# TG 16:0_16:0_16:1

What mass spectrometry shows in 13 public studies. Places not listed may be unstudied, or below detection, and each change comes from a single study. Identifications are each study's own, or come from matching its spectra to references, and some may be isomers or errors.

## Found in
left ventricle (Homo sapiens)	2 studies
whole organism (Caenorhabditis elegans)	1 study
skeletal muscle (Danio rerio)	1 study
MIA PaCa-2 cells (Homo sapiens)	1 study
blood plasma (Homo sapiens)	1 study
adipocyte spheroids (Homo sapiens)	1 study
brain (Mesocricetus auratus)	1 study
ear skin (Mus musculus)	1 study
eye (Mus musculus)	1 study
kidney (Mus musculus)	1 study
liver (Mus musculus)	1 study
testis (Mus musculus)	1 study
white adipose tissue (Mus musculus)	1 study
lung (Mus musculus)	1 study
lung (Mus musculus with Mycobacterium tuberculosis)	1 study
perigonadal white adipose tissue (Mus musculus)	1 study

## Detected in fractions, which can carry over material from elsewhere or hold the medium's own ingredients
skeletal muscle, mitochondria (Mus musculus)	1 study

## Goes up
3 days after induction of differentiation vs preadipocytes, in primary human subcutaneous white preadipocytes expanded in culture and differentiated into adipocytes: 2.6x (n=3)

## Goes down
whole-body Gclc knockout vs wild type, both tamoxifen-treated, in serum of adult mice: 10x (n=4)
day 12 vs day 2 of adulthood, control RNAi, in whole Caenorhabditis elegans worms fed RNAi bacteria: 1.9x (n=5)